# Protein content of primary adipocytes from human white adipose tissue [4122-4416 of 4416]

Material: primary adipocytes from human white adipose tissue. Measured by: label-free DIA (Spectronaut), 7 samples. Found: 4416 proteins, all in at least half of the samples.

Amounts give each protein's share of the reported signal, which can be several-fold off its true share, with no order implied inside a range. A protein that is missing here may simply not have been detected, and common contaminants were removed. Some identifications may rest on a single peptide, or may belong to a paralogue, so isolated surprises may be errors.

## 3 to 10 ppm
• AAGAB, Alpha- and gamma-adaptin-binding protein p34
• ABLIM3, Actin-binding LIM protein 3
• AGFG2, Arf-GAP domain and FG repeat-containing protein 2
• AGO1, Protein argonaute-1
• ALCAM, CD166 antigen
• ANK1, Ankyrin-1
• ANKRD17, Ankyrin repeat domain-containing protein 17
• ANPEP, Aminopeptidase N
• APOC4-APOC2, APOC4-APOC2 readthrough, Apolipoprotein C-II
• APTX, Aprataxin
• ARB2A, Cotranscriptional regulator ARB2A
• ARHGAP35, Rho GTPase-activating protein 35
• ARHGEF12, Rho guanine nucleotide exchange factor 12
• ARID2, AT-rich interactive domain-containing protein 2
• ARL2BP, ADP-ribosylation factor-like protein 2-binding protein
• ARL6IP4, ADP-ribosylation factor-like protein 6-interacting protein 4
• ASAP1, Arf-GAP with SH3 domain, ANK repeat and PH domain-containing protein 1
• ASCC2, Activating signal cointegrator 1 complex subunit 2
• ATG2B, Autophagy-related protein 2 homolog B
• ATG5, Autophagy protein 5
• ATP7A, Copper-transporting ATPase 1
• ATXN10, Ataxin-10
• ATXN2, Isoform of Q99700, LsmAD domain-containing protein
• BCAS2, Pre-mRNA-splicing factor SPF27
• BDH1, D-beta-hydroxybutyrate dehydrogenase, mitochondrial
• BIN3, Bridging integrator 3
• BLOC1S3, Biogenesis of lysosome-related organelles complex 1 subunit 3
• BNIP3, BCL2/adenovirus E1B 19 kDa protein-interacting protein 3
• BRK1, Protein BRICK1
• BYSL, Bystin
• CACHD1, VWFA and cache domain-containing protein 1
• CAMSAP2, Calmodulin-regulated spectrin-associated protein 2
• CBS, Cystathionine beta-synthase
• CCDC80, Coiled-coil domain-containing protein 80
• CCDC9, Coiled-coil domain-containing protein 9
• CDC37L1, Hsp90 co-chaperone Cdc37-like 1
• CEBPB, CCAAT/enhancer-binding protein beta
• CFDP1, Craniofacial development protein 1
• CHAMP1, Chromosome alignment-maintaining phosphoprotein 1
• CHD1L, Chromodomain-helicase-DNA-binding protein 1-like
• CHKB, Choline/ethanolamine kinase
• CHRDL1, Chordin-like protein 1
• CLDN5, Claudin-5
• CMAS, N-acylneuraminate cytidylyltransferase
• CNOT10, CCR4-NOT transcription complex subunit 10
• COL6A6, Collagen alpha-6(VI) chain
• CRYBG3, Very large A-kinase anchor protein
• CRYZL1, Quinone oxidoreductase-like protein 1
• CSTF2T, Cleavage stimulation factor subunit 2 tau variant
• CUL7, Cullin-7
• CWF19L1, CWF19-like protein 1
• DCAF7, DDB1- and CUL4-associated factor 7
• DCLK1, Serine/threonine-protein kinase DCLK1
• DDX20, Probable ATP-dependent RNA helicase DDX20
• DHX36, ATP-dependent DNA/RNA helicase DHX36
• DIPK1A, Divergent protein kinase domain 1A
• DNAAF5, Dynein axonemal assembly factor 5
• DNAJC9, DnaJ homolog subfamily C member 9
• DOCK1, Dedicator of cytokinesis protein 1
• DOCK8, Dedicator of cytokinesis protein 8
• DUSP11, RNA/RNP complex-1-interacting phosphatase
• EDC3, Enhancer of mRNA-decapping protein 3
• EDNRA, Endothelin-1 receptor
• EGLN1, Egl nine homolog 1
• ELOVL1, Very long chain fatty acid elongase 1
• ENSEMBL:ENSBTAP00000018574, taurus) 55 kDa protein
• ERAL1, GTPase Era, mitochondrial
• ERAP2, Endoplasmic reticulum aminopeptidase 2
• FAM20B, Glycosaminoglycan xylosylkinase
• FARS2, Phenylalanine--tRNA ligase, mitochondrial
• FBXO22, F-box only protein 22
• FGD4, FYVE, RhoGEF and PH domain-containing protein 4
• FLYWCH2, FLYWCH family member 2
• FN1, Fibronectin
• FOCAD, Focadhesin
• FPGS, Folylpolyglutamate synthase, mitochondrial
• FRMD8, FERM domain-containing protein 8
• FXR2, RNA-binding protein FXR2
• FZD4, Frizzled-4
• GABPA, GA-binding protein alpha chain
• GALNT1, Polypeptide N-acetylgalactosaminyltransferase 1
• GFM2, Ribosome-releasing factor 2, mitochondrial
• GGT5, Glutathione hydrolase 5 proenzyme
• GID4, Glucose-induced degradation protein 4 homolog
• GIMAP4, GTPase IMAP family member 4
• GNPNAT1, Glucosamine 6-phosphate N-acetyltransferase
• GOLIM4, Golgi integral membrane protein 4
• GOLM2, Protein GOLM2
• GP1BA, Platelet glycoprotein Ib alpha chain
• GPAT3, Glycerol-3-phosphate acyltransferase 3
• GPC1, Glypican-1
• GTF3C3, General transcription factor 3C polypeptide 3
• GTPBP3, 5-taurinomethyluridine-[tRNA] synthase subunit GTPB3, mitochondrial
• GYS2, Glycogen [starch] synthase, liver
• HCLS1, Hematopoietic lineage cell-specific protein
• HDGFL2, Hepatoma-derived growth factor-related protein 2
• HEATR3, HEAT repeat-containing protein 3
• HELZ2, 3'-5' exoribonuclease HELZ2
• HERC1, Probable E3 ubiquitin-protein ligase HERC1
• HERC2, E3 ubiquitin-protein ligase HERC2
• HMGN1, Non-histone chromosomal protein HMG-14
• HNRNPLL, Heterogeneous nuclear ribonucleoprotein L-like
• HOGA1, 4-hydroxy-2-oxoglutarate aldolase, mitochondrial
• HSD17B13, 17-beta-hydroxysteroid dehydrogenase 13
• HTRA1, Serine protease HTRA1
• IDNK, Probable gluconokinase
• IFIT5, Interferon-induced protein with tetratricopeptide repeats 5
• IFNGR1, Interferon gamma receptor 1
• IGF2BP2, Insulin-like growth factor 2 mRNA-binding protein 2
• IK, Protein Red
• ISCA1, Iron-sulfur cluster assembly 1 homolog, mitochondrial
• ITGB1BP1, Integrin beta-1-binding protein 1
• ITGB2, Isoform of P05107, Integrin beta
• ITSN2, Intersectin-2
• KANK3, KN motif and ankyrin repeat domain-containing protein 3
• KIAA2013, Uncharacterized protein KIAA2013
• KPTN, KICSTOR complex protein kaptin
• LARP7, La-related protein 7
• LIG4, DNA ligase 4
• LMNB1, Lamin-B1
• LONP2, Lon protease homolog 2, peroxisomal
• LRMDA, Isoform of Q9H2I8, Leucine-rich melanocyte differentiation-associated protein
• LXN, Latexin
• MAGI1, Membrane-associated guanylate kinase, WW and PDZ domain-containing protein 1
• MAN2B1, Lysosomal alpha-mannosidase
• MARK2, Serine/threonine-protein kinase MARK2
• MASP1, Mannan-binding lectin serine protease 1
• MB21D2, Nucleotidyltransferase MB21D2
• MCMBP, Mini-chromosome maintenance complex-binding protein
• MLF2, Myeloid leukemia factor 2
• MOCS3, Adenylyltransferase and sulfurtransferase MOCS3
• MRPL30, Large ribosomal subunit protein uL30m
• MRPS30, Large ribosomal subunit protein mL65
• MRPS33, Small ribosomal subunit protein mS33
• MTFP1, Mitochondrial fission process protein 1
• MYD88, Myeloid differentiation primary response protein MyD88
• NACC1, Nucleus accumbens-associated protein 1
• NAGLU, Alpha-N-acetylglucosaminidase
• NAT1, Arylamine N-acetyltransferase 1
• NAT10, RNA cytidine acetyltransferase
• NCBP1, Nuclear cap-binding protein subunit 1
• NRF1, Nuclear respiratory factor 1
• NUDT1, Oxidized purine nucleoside triphosphate hydrolase
• NUFIP2, FMR1-interacting protein NUFIP2
• NUP35, Nucleoporin NUP35
• NUP43, Nucleoporin Nup43
• OTUD6B, Deubiquitinase OTUD6B
• PADI4, Protein-arginine deiminase type-4
• PAPSS1, Bifunctional 3'-phosphoadenosine 5'-phosphosulfate synthase 1
• PARP10, Protein mono-ADP-ribosyltransferase PARP10
• PARP9, Protein mono-ADP-ribosyltransferase PARP9
• PAXX, Protein PAXX
• PCNP, PEST proteolytic signal-containing nuclear protein
• PCYOX1L, Prenylcysteine oxidase 1-like
• PDCL, Phosducin-like protein
• PDE1B, Dual specificity calcium/calmodulin-dependent 3',5'-cyclic nucleotide phosphodiesterase 1B
• PDLIM2, PDZ and LIM domain protein 2
• PDP1, [Pyruvate dehydrogenase [acetyl-transferring]]-phosphatase 1, mitochondrial
• PDSS2, All trans-polyprenyl-diphosphate synthase PDSS2
• PDZD8, PDZ domain-containing protein 8
• PGAM2, Phosphoglycerate mutase 2
• PI4KB, Phosphatidylinositol 4-kinase beta
• PIP4K2C, Phosphatidylinositol 5-phosphate 4-kinase type-2 gamma
• PIP4P1, Type 1 phosphatidylinositol 4,5-bisphosphate 4-phosphatase
• PKP4, Plakophilin-4
• PLCG2, 1-phosphatidylinositol 4,5-bisphosphate phosphodiesterase gamma-2
• POLR1D, DNA-directed RNA polymerases I and III subunit RPAC2
• POLR2H, DNA-directed RNA polymerases I, II, and III subunit RPABC3
• POSTN, Periostin
• PPFIBP1, Liprin-beta-1
• PPP1R18, Phostensin
• PPP4R2, Serine/threonine-protein phosphatase 4 regulatory subunit 2
• PRPF3, U4/U6 small nuclear ribonucleoprotein Prp3
• PSME4, Proteasome activator complex subunit 4
• PTPN9, Tyrosine-protein phosphatase non-receptor type 9
• PUDP, Pseudouridine-5'-phosphatase
• PVR, Isoform of P15151, Poliovirus receptor
• PYCR3, Pyrroline-5-carboxylate reductase 3
• QRICH1, Transcriptional regulator QRICH1
• RAB24, Ras-related protein Rab-24
• RABEPK, Rab9 effector protein with kelch motifs
• RBM15, RNA-binding protein 15
• REPS1, RalBP1-associated Eps domain-containing protein 1
• RICTOR, Rapamycin-insensitive companion of mTOR
• RNASEH2A, Ribonuclease H2 subunit A
• RNASEL, 2-5A-dependent ribonuclease
• RNF213, E3 ubiquitin-protein ligase RNF213
• RNLS, Renalase
• RPF2, Ribosome production factor 2 homolog
• RPIA, Ribose-5-phosphate isomerase
• RTN2, Reticulon-2
• RUFY2, RUN and FYVE domain-containing protein 2
• SAMD4A, Protein Smaug homolog 1
• SASH1, SAM and SH3 domain-containing protein 1
• SCAMP1, Secretory carrier-associated membrane protein 1
• SERF2, Small EDRK-rich factor 2
• SF3A1, Splicing factor 3A subunit 1
• SGK2, Serine/threonine-protein kinase Sgk2
• SHOC2, Leucine-rich repeat protein SHOC-2
• SLC17A5, Sialin
• SLC25A17, Peroxisomal membrane protein PMP34
• SLC35F6, Solute carrier family 35 member F6
• SLC4A1AP, Kanadaptin
• SLC7A10, Asc-type amino acid transporter 1
• SLTM, SAFB-like transcription modulator
• SMG5, Nonsense-mediated mRNA decay factor SMG5
• SMG8, Nonsense-mediated mRNA decay factor SMG8
• SNCA, Alpha-synuclein
• SORD, Sorbitol dehydrogenase
• STAG2, Cohesin subunit SA-2
• STAU2, Double-stranded RNA-binding protein Staufen homolog 2
• STON1, Stonin-1
• TAPBP, Tapasin
• TARDBP, TAR DNA-binding protein 43
• TBC1D22A, TBC1 domain family member 22A
• TBC1D8B, TBC1 domain family member 8B
• TBXAS1, Thromboxane-A synthase
• TELO2, Telomere length regulation protein TEL2 homolog
• TEX2, Testis-expressed protein 2
• TGFBI, Transforming growth factor-beta-induced protein ig-h3
• TIMM17A, Mitochondrial import inner membrane translocase subunit Tim17-A
• TMCC1, Transmembrane and coiled-coil domains protein 1
• TMEM184C, Transmembrane protein 184C
• TMEM65, Transmembrane protein 65
• TPMT, Thiopurine S-methyltransferase
• TRAPPC6A, Trafficking protein particle complex subunit 6A
• TRIP12, E3 ubiquitin-protein ligase TRIP12
• TRIP4, Activating signal cointegrator 1
• TTC21B, Tetratricopeptide repeat protein 21B
• TUBB2B, Tubulin beta-2B chain
• TUT7, Terminal uridylyltransferase 7
• TXNIP, Thioredoxin-interacting protein
• U2SURP, U2 snRNP-associated SURP motif-containing protein
• UBQLN2, Ubiquilin-2
• UBQLN4, Ubiquilin-4
• UBR3, E3 ubiquitin-protein ligase UBR3
• UNC13B, Protein unc-13 homolog B
• UNC93B1, Protein unc-93 homolog B1
• USP33, Ubiquitin carboxyl-terminal hydrolase 33
• USP8, Ubiquitin carboxyl-terminal hydrolase 8
• UTP15, U3 small nucleolar RNA-associated protein 15 homolog
• VAMP8, Vesicle-associated membrane protein 8
• VASP, Vasodilator-stimulated phosphoprotein
• WDR19, WD repeat-containing protein 19
• WDR3, WD repeat-containing protein 3
• WDR43, WD repeat-containing protein 43
• WDR5, WD repeat-containing protein 5
• WDR73, Integrator complex assembly factor WDR73
• WTAP, Pre-mRNA-splicing regulator WTAP
• XPC, DNA repair protein complementing XP-C cells
• YTHDF2, YTH domain-containing family protein 2
• ZFR, Zinc finger RNA-binding protein
• ZNF326, DBIRD complex subunit ZNF326

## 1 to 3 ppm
• ANKIB1, Ankyrin repeat and IBR domain-containing protein 1
• BOP1, Ribosome biogenesis protein BOP1
• CCDC43, Coiled-coil domain-containing protein 43
• CDC73, Parafibromin
• CDKN2A, Cyclin-dependent kinase inhibitor 2A
• CLEC14A, C-type lectin domain family 14 member A
• CNOT4, CCR4-NOT transcription complex subunit 4
• FAM50A, Protein FAM50A
• FMR1, Fragile X messenger ribonucleoprotein 1
• GOLGA1, Golgin subfamily A member 1
• IPO13, Importin-13
• LAGE3, EKC/KEOPS complex subunit LAGE3
• LEP, Leptin
• LRRFIP1, Leucine-rich repeat flightless-interacting protein 1
• MFSD9, Major facilitator superfamily domain-containing protein 9
• MTG1, Mitochondrial ribosome-associated GTPase 1
• MYO9A, Unconventional myosin-IXa
• NF2, Merlin
• NFKBIB, NF-kappa-B inhibitor beta
• NOMO1, BOS complex subunit NOMO1
• NUP85, Nuclear pore complex protein Nup85
• OSBPL11, Oxysterol-binding protein-related protein 11
• PDCD11, Protein RRP5 homolog
• PIKFYVE, 1-phosphatidylinositol 3-phosphate 5-kinase
• PPP4R1, Serine/threonine-protein phosphatase 4 regulatory subunit 1
• PRR5, Proline-rich protein 5
• RHBDF1, Inactive rhomboid protein 1
• SELENOS, Selenoprotein S
• SLC2A3, Solute carrier family 2, facilitated glucose transporter member 3
• SMCR8, Guanine nucleotide exchange protein SMCR8
• SOWAHC, Ankyrin repeat domain-containing protein SOWAHC
• SRPX2, Sushi repeat-containing protein SRPX2
• TES, Testin
• TMEM134, Transmembrane protein 134
• TMEM208, Transmembrane protein 208
• TRMT61B, tRNA (adenine(58)-N(1))-methyltransferase, mitochondrial
• UBE2V2, Ubiquitin-conjugating enzyme E2 variant 2
• URB1, Nucleolar pre-ribosomal-associated protein 1
• WDR12, Ribosome biogenesis protein WDR12
• ZMIZ1, Zinc finger MIZ domain-containing protein 1

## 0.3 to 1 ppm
• FAAH, Fatty-acid amide hydrolase 1
• PTGER3, Prostaglandin E2 receptor EP3 subtype